Oryza sativa OsI_18149, Cytochrome b5 heme-binding domain-containing protein

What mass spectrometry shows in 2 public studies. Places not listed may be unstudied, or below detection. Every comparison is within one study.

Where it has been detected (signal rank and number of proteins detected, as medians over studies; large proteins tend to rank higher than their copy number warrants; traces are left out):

leaf	no. 3600 of 10000 (1 study)

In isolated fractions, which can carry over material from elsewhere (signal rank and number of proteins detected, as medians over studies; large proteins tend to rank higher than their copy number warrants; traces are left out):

etiolated seedling, plasma membrane	no. 300 of 1500 (1 study)
leaf sheath, plasma membrane	no. 500 of 1900 (1 study)
leaf, plasma membrane	no. 560 of 2000 (1 study)